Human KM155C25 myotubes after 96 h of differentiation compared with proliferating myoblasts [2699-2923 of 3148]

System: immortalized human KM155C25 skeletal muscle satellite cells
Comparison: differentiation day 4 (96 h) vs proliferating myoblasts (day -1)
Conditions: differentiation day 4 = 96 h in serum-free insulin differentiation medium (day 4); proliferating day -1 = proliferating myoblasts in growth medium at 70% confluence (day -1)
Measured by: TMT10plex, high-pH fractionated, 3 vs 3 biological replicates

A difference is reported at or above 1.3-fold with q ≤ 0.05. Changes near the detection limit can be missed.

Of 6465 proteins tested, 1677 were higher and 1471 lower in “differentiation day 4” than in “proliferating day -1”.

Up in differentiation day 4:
gene,name,factor,replicates_agreeing
IDH3A,"Isocitrate dehydrogenase [NAD] subunit alpha, mitochondrial",1.4-fold,3/3
NFS1,Cysteine desulfurase,1.4-fold,3/3
SPART,Spartin,1.4-fold,3/3
RABAC1,Prenylated Rab acceptor protein 1,1.4-fold,3/3
RUSF1,RUS family member 1,1.4-fold,3/3
DDAH2,Putative hydrolase DDAH2,1.4-fold,3/3
BCR,Breakpoint cluster region protein,1.4-fold,3/3
MAGT1,Dolichyl-diphosphooligosaccharide--protein glycosyltransferase subunit MAGT1,1.4-fold,3/3
SLC12A9,Solute carrier family 12 member 9,1.4-fold,3/3
MADD,MAP kinase-activating death domain protein,1.4-fold,3/3
MDH1,"Malate dehydrogenase, cytoplasmic",1.4-fold,3/3
YIPF6,Protein YIPF6,1.4-fold,3/3
GNG10,Guanine nucleotide-binding protein G(I)/G(S)/G(O) subunit gamma-10,1.4-fold,3/3
SLC7A5,Large neutral amino acids transporter small subunit 1,1.4-fold,3/3
VPS50,Syndetin,1.4-fold,3/3
TNPO2,Transportin-2,1.4-fold,3/3
DCAF11,DDB1- and CUL4-associated factor 11,1.4-fold,3/3
ZNRD2,Protein ZNRD2,1.4-fold,3/3
GRAMD2B,GRAM domain-containing protein 2B,1.4-fold,3/3
TMEM160,Transmembrane protein 160,1.4-fold,3/3
RNF31,E3 ubiquitin-protein ligase RNF31,1.4-fold,3/3
ACBD5,Acyl-CoA-binding domain-containing protein 5,1.4-fold,3/3
FLVCR2,Choline/ethanolamine transporter FLVCR2,1.4-fold,3/3
MRPL27,Large ribosomal subunit protein bL27m,1.4-fold,3/3
ARMCX1,Armadillo repeat-containing X-linked protein 1,1.4-fold,3/3
AP4B1,AP-4 complex subunit beta-1,1.4-fold,3/3
PFKM,"ATP-dependent 6-phosphofructokinase, muscle type",1.4-fold,3/3
OSTC,Oligosaccharyltransferase complex subunit OSTC,1.4-fold,3/3
ARMCX2,Armadillo repeat-containing X-linked protein 2,1.4-fold,3/3
HMGCL,"Hydroxymethylglutaryl-CoA lyase, mitochondrial",1.4-fold,3/3
MRPL39,Large ribosomal subunit protein mL39,1.4-fold,3/3
ARHGAP35,Rho GTPase-activating protein 35,1.4-fold,3/3
ZZEF1,Zinc finger ZZ-type and EF-hand domain-containing protein 1,1.4-fold,3/3
PPP2R5B,Serine/threonine-protein phosphatase 2A 56 kDa regulatory subunit beta isoform,1.4-fold,3/3
UBR1,E3 ubiquitin-protein ligase UBR1,1.4-fold,3/3
ASPSCR1,Tether containing UBX domain for GLUT4,1.4-fold,3/3
TLE3,Transducin-like enhancer protein 3,1.4-fold,3/3
CTBP1,C-terminal-binding protein 1,1.4-fold,3/3
GNS,N-acetylglucosamine-6-sulfatase,1.4-fold,3/3
MAMDC2,MAM domain-containing protein 2,1.4-fold,3/3
MRPS26,Small ribosomal subunit protein mS26,1.4-fold,3/3
SPTBN1,"Spectrin beta chain, non-erythrocytic 1",1.4-fold,3/3
FXR2,RNA-binding protein FXR2,1.4-fold,3/3
CCS,Copper chaperone for superoxide dismutase,1.4-fold,3/3
USP19,Ubiquitin carboxyl-terminal hydrolase 19,1.4-fold,3/3
TMEM245,Transmembrane protein 245,1.4-fold,3/3
BPNT1,"3'(2'),5'-bisphosphate nucleotidase 1",1.4-fold,3/3
NSDHL,"Sterol-4-alpha-carboxylate 3-dehydrogenase, decarboxylating",1.4-fold,3/3
MTFMT,"Methionyl-tRNA formyltransferase, mitochondrial",1.4-fold,3/3
FBXO10,F-box only protein 10,1.4-fold,3/3
FAH,Fumarylacetoacetase,1.4-fold,3/3
TYSND1,Peroxisomal leader peptide-processing protease,1.4-fold,3/3
CDH11,Cadherin-11,1.4-fold,3/3
FBXO9,F-box only protein 9,1.4-fold,3/3
AP5Z1,AP-5 complex subunit zeta-1,1.4-fold,3/3
ABCB8,Mitochondrial potassium channel ATP-binding subunit,1.4-fold,3/3
SLC17A5,Sialin,1.4-fold,3/3
RAB12,Ras-related protein Rab-12,1.4-fold,3/3
SDHAF2,"Succinate dehydrogenase assembly factor 2, mitochondrial",1.4-fold,3/3
MRPL40,Large ribosomal subunit protein mL40,1.4-fold,3/3
HCCS,Holocytochrome c-type synthase,1.4-fold,3/3
GPR89B,Golgi pH regulator B,1.4-fold,3/3
MAN2B2,Epididymis-specific alpha-mannosidase,1.4-fold,3/3
MYCBP2,E3 ubiquitin-protein ligase MYCBP2,1.4-fold,3/3
PPP2R2A,Serine/threonine-protein phosphatase 2A 55 kDa regulatory subunit B alpha isoform,1.4-fold,3/3
PPP6C,Serine/threonine-protein phosphatase 6 catalytic subunit,1.4-fold,3/3
NDUFAF1,"Complex I intermediate-associated protein 30, mitochondrial",1.4-fold,3/3
TMEM259,Membralin,1.4-fold,3/3
PKIA,cAMP-dependent protein kinase inhibitor alpha,1.4-fold,3/3
MLEC,Malectin,1.4-fold,3/3
BAG1,BAG family molecular chaperone regulator 1,1.4-fold,3/3
CUTC,Copper homeostasis protein cutC homolog,1.4-fold,3/3
TMED10,Transmembrane emp24 domain-containing protein 10,1.4-fold,3/3
RABL2B,Rab-like protein 2B,1.4-fold,3/3
CALCOCO1,Calcium-binding and coiled-coil domain-containing protein 1,1.4-fold,3/3
HSPA4,Heat shock 70 kDa protein 4,1.4-fold,3/3
CMAS,N-acylneuraminate cytidylyltransferase,1.4-fold,3/3
EPRS1,Bifunctional glutamate/proline--tRNA ligase,1.4-fold,3/3
GTPBP1,GTP-binding protein 1,1.4-fold,3/3
MAP4,Microtubule-associated protein 4,1.4-fold,3/3
PSMD12,26S proteasome non-ATPase regulatory subunit 12,1.4-fold,3/3
NFIC,Nuclear factor 1 C-type,1.4-fold,3/3
ABCB6,ATP-binding cassette sub-family B member 6,1.4-fold,3/3
MOB4,MOB-like protein phocein,1.4-fold,3/3
GTPBP3,"5-taurinomethyluridine-[tRNA] synthase subunit GTPB3, mitochondrial",1.4-fold,3/3
LIG3,DNA ligase 3,1.4-fold,3/3
ECPAS,Proteasome adapter and scaffold protein ECM29,1.4-fold,3/3
EXOC5,Exocyst complex component 5,1.4-fold,3/3
PPP1R2,Protein phosphatase inhibitor 2,1.4-fold,3/3
FH,"Fumarate hydratase, mitochondrial",1.4-fold,3/3
GFER,FAD-linked sulfhydryl oxidase ALR,1.4-fold,3/3
ZFYVE1,Zinc finger FYVE domain-containing protein 1,1.4-fold,3/3
PPP1R21,Protein phosphatase 1 regulatory subunit 21,1.4-fold,3/3
SUOX,"Sulfite oxidase, mitochondrial",1.4-fold,3/3
CD99,CD99 antigen,1.4-fold,3/3
TUT1,Speckle targeted PIP5K1A-regulated poly(A) polymerase,1.4-fold,3/3
CAST,Calpastatin,1.4-fold,3/3
MRPS14,Small ribosomal subunit protein uS14m,1.4-fold,3/3
LEMD2,LEM domain-containing protein 2,1.4-fold,3/3
ZFAND6,AN1-type zinc finger protein 6,1.4-fold,3/3
ABHD16A,Phosphatidylserine lipase ABHD16A,1.4-fold,3/3
SH2B1,SH2B adapter protein 1,1.4-fold,3/3
VDAC1,Non-selective voltage-gated ion channel VDAC1,1.4-fold,3/3
RPS6KB1,Ribosomal protein S6 kinase beta-1,1.4-fold,3/3
RNH1,Ribonuclease inhibitor,1.4-fold,3/3
LAGE3,EKC/KEOPS complex subunit LAGE3,1.4-fold,3/3
MECR,"Enoyl-[acyl-carrier-protein] reductase, mitochondrial",1.4-fold,3/3
RAP2A,Ras-related protein Rap-2a,1.4-fold,3/3
MAST2,Microtubule-associated serine/threonine-protein kinase 2,1.3-fold,3/3
NGLY1,Peptide-N(4)-(N-acetyl-beta-glucosaminyl)asparagine amidase,1.3-fold,3/3
SLC44A2,Choline transporter-like protein 2,1.3-fold,3/3
USP9X,Ubiquitin carboxyl-terminal hydrolase 9X,1.3-fold,3/3
RBCK1,RanBP-type and C3HC4-type zinc finger-containing protein 1,1.3-fold,3/3

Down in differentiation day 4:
gene,description,factor,replicates_agreeing
KAT7,Histone acetyltransferase KAT7,1.3-fold,3/3
GTF2B,Transcription initiation factor IIB,1.3-fold,3/3
NCBP1,Nuclear cap-binding protein subunit 1,1.3-fold,3/3
SPATS2,Spermatogenesis-associated serine-rich protein 2,1.3-fold,3/3
RPS4X,"Small ribosomal subunit protein eS4, X isoform",1.3-fold,3/3
EHD4,EH domain-containing protein 4,1.3-fold,3/3
ACTR1A,Alpha-centractin,1.3-fold,3/3
ILKAP,Integrin-linked kinase-associated serine/threonine phosphatase 2C,1.3-fold,3/3
MRTO4,mRNA turnover protein 4 homolog,1.3-fold,3/3
NUP155,Nuclear pore complex protein Nup155,1.3-fold,3/3
PPP4R1,Serine/threonine-protein phosphatase 4 regulatory subunit 1,1.3-fold,3/3
GLS,"Glutaminase kidney isoform, mitochondrial",1.3-fold,3/3
TECR,Very-long-chain enoyl-CoA reductase,1.3-fold,3/3
TUBGCP2,Gamma-tubulin complex component 2,1.3-fold,3/3
PPIE,Peptidyl-prolyl cis-trans isomerase E,1.3-fold,3/3
RPL23A,Large ribosomal subunit protein uL23,1.3-fold,3/3
TRIM59,Tripartite motif-containing protein 59,1.3-fold,3/3
UBQLN1,Ubiquilin-1,1.3-fold,3/3
ZNF207,BUB3-interacting and GLEBS motif-containing protein ZNF207,1.3-fold,3/3
NDC1,Nucleoporin NDC1,1.3-fold,3/3
RNF40,E3 ubiquitin-protein ligase BRE1B,1.3-fold,3/3
SMC3,Structural maintenance of chromosomes protein 3,1.3-fold,3/3
EIF3F,Eukaryotic translation initiation factor 3 subunit F,1.3-fold,3/3
RCHY1,RING finger and CHY zinc finger domain-containing protein 1,1.3-fold,3/3
SMAP1,Stromal membrane-associated protein 1,1.3-fold,3/3
PIH1D1,PIH1 domain-containing protein 1,1.3-fold,3/3
METTL1,tRNA (guanine-N(7)-)-methyltransferase,1.3-fold,3/3
PTBP3,Polypyrimidine tract-binding protein 3,1.3-fold,3/3
PDCD10,Programmed cell death protein 10,1.3-fold,3/3
ZNF444,Zinc finger protein 444,1.3-fold,3/3
PYCARD,Apoptosis-associated speck-like protein containing a CARD,1.3-fold,3/3
ARL2BP,ADP-ribosylation factor-like protein 2-binding protein,1.3-fold,3/3
RPL9,Large ribosomal subunit protein uL6,1.3-fold,3/3
RBM25,RNA-binding protein 25,1.3-fold,3/3
DYNLT1,Dynein light chain Tctex-type 1,1.3-fold,3/3
RBM19,Probable RNA-binding protein 19,1.3-fold,3/3
TASOR,Protein TASOR,1.3-fold,3/3
CCDC88A,Girdin,1.3-fold,3/3
MOSPD2,Motile sperm domain-containing protein 2,1.3-fold,3/3
WDR43,WD repeat-containing protein 43,1.3-fold,3/3
PAK2,Serine/threonine-protein kinase PAK 2,1.3-fold,3/3
RPS21,Small ribosomal subunit protein eS21,1.3-fold,3/3
MRI1,Methylthioribose-1-phosphate isomerase,1.3-fold,3/3
TTI2,TELO2-interacting protein 2,1.3-fold,3/3
AFG2A,ATPase family gene 2 protein homolog A,1.3-fold,3/3
NHP2,H/ACA ribonucleoprotein complex subunit 2,1.3-fold,3/3
EIF1AD,Probable RNA-binding protein EIF1AD,1.3-fold,3/3
ELAC2,Zinc phosphodiesterase ELAC protein 2,1.3-fold,3/3
PPP4C,Serine/threonine-protein phosphatase 4 catalytic subunit,1.3-fold,3/3
PARP1,Poly [ADP-ribose] polymerase 1,1.3-fold,3/3
CBLB,E3 ubiquitin-protein ligase CBL-B,1.3-fold,3/3
MINDY3,Ubiquitin carboxyl-terminal hydrolase MINDY-3,1.3-fold,3/3
NUP37,Nucleoporin Nup37,1.3-fold,3/3
DOCK4,Dedicator of cytokinesis protein 4,1.3-fold,3/3
ARMT1,Damage-control phosphatase ARMT1,1.3-fold,3/3
CKAP5,Cytoskeleton-associated protein 5,1.3-fold,3/3
RBM39,RNA-binding protein 39,1.3-fold,3/3
YRDC,Threonylcarbamoyl-AMP synthase,1.3-fold,3/3
MICAL3,[F-actin]-monooxygenase MICAL3,1.3-fold,3/3
CWF19L1,CWF19-like protein 1,1.3-fold,3/3
AVL9,Late secretory pathway protein AVL9 homolog,1.3-fold,3/3
STAM2,Signal transducing adapter molecule 2,1.3-fold,3/3
PPP2R1A,Serine/threonine-protein phosphatase 2A 65 kDa regulatory subunit A alpha isoform,1.3-fold,3/3
ZPR1,Zinc finger protein ZPR1,1.3-fold,3/3
NMD3,60S ribosomal export protein NMD3,1.3-fold,3/3
RPLP2,Large ribosomal subunit protein P2,1.3-fold,3/3
DAXX,Death domain-associated protein 6,1.3-fold,3/3
EPS15L1,Epidermal growth factor receptor substrate 15-like 1,1.3-fold,3/3
LRRC57,Leucine-rich repeat-containing protein 57,1.3-fold,3/3
SRSF3,Serine/arginine-rich splicing factor 3,1.3-fold,3/3
ERI1,3'-5' exoribonuclease 1,1.3-fold,3/3
STXBP1,Syntaxin-binding protein 1,1.3-fold,3/3
FGD4,"FYVE, RhoGEF and PH domain-containing protein 4",1.3-fold,3/3
PINX1,PIN2/TERF1-interacting telomerase inhibitor 1,1.3-fold,3/3
SIN3A,Paired amphipathic helix protein Sin3a,1.3-fold,3/3
CBR3,Carbonyl reductase [NADPH] 3,1.3-fold,3/3
COPZ2,Coatomer subunit zeta-2,1.3-fold,3/3
RNF113A,E3 ubiquitin-protein ligase RNF113A,1.3-fold,3/3
DENND5A,DENN domain-containing protein 5A,1.3-fold,3/3
SH3RF1,E3 ubiquitin-protein ligase SH3RF1,1.3-fold,3/3
RPS12,Small ribosomal subunit protein eS12,1.3-fold,3/3
POLR2C,DNA-directed RNA polymerase II subunit RPB3,1.3-fold,3/3
RAD21,Double-strand-break repair protein rad21 homolog,1.3-fold,3/3
KCTD3,BTB/POZ domain-containing protein KCTD3,1.3-fold,3/3
OCRL,Inositol polyphosphate 5-phosphatase OCRL,1.3-fold,3/3
BPTF,Nucleosome-remodeling factor subunit BPTF,1.3-fold,3/3
MTREX,Exosome RNA helicase MTR4,1.3-fold,3/3
ADD1,Alpha-adducin,1.3-fold,3/3
ABCE1,ATP-binding cassette sub-family E member 1,1.3-fold,3/3
URI1,Unconventional prefoldin RPB5 interactor 1,1.3-fold,3/3
PPP2R5D,Serine/threonine-protein phosphatase 2A 56 kDa regulatory subunit delta isoform,1.3-fold,3/3
TXNDC12,Thioredoxin domain-containing protein 12,1.3-fold,3/3
TANC2,Protein TANC2,1.3-fold,3/3
SRA1,Steroid receptor RNA activator 1,1.3-fold,3/3
GIPC1,PDZ domain-containing protein GIPC1,1.3-fold,3/3
TTYH3,Protein tweety homolog 3,1.3-fold,3/3
COMMD4,COMM domain-containing protein 4,1.3-fold,3/3
PSMA2,Proteasome subunit alpha type-2,1.3-fold,3/3
RHOBTB3,Rho-related BTB domain-containing protein 3,1.3-fold,3/3
RASSF8,Ras association domain-containing protein 8,1.3-fold,3/3
NAA50,N-alpha-acetyltransferase 50,1.3-fold,3/3
FAM168A,Protein FAM168A,1.3-fold,3/3
ZC2HC1A,Zinc finger C2HC domain-containing protein 1A,1.3-fold,3/3
NVL,Nuclear valosin-containing protein-like,1.3-fold,3/3
TOP1,DNA topoisomerase 1,1.3-fold,3/3
COX6C,Cytochrome c oxidase subunit 6C,1.3-fold,3/3
FUBP3,Far upstream element-binding protein 3,1.3-fold,3/3
MYD88,Myeloid differentiation primary response protein MyD88,1.3-fold,3/3
C1orf174,UPF0688 protein C1orf174,1.3-fold,3/3
SHC1,SHC-transforming protein 1,1.3-fold,3/3
PSMC4,26S proteasome regulatory subunit 6B,1.3-fold,3/3
FTSJ1,tRNA (cytidine(32)/guanosine(34)-2'-O)-methyltransferase,1.3-fold,3/3